Lethal (2) k05819, isoform A (l(2)k05819) in Drosophila melanogaster

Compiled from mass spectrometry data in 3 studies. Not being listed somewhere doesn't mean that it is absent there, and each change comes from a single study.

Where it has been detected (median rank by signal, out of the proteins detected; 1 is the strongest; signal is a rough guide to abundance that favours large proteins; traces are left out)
• prepupa — no. 850 of 6900 (1 study)
• larva — no. 1200 of 5000 (1 study)

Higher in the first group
• dissected guts of adult female Drosophila melanogaster; P. entomophila infection (16 h) vs uninfected: 1.8-fold (n=5)

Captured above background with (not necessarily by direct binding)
• anti-GFP pull-downs from Drosophila S2 cells vs anti-GFP pull-downs from Drosophila S2 cells expressing GFP; detour:GFP pull-down vs GFP alone: quantified only in detour:GFP (n=3)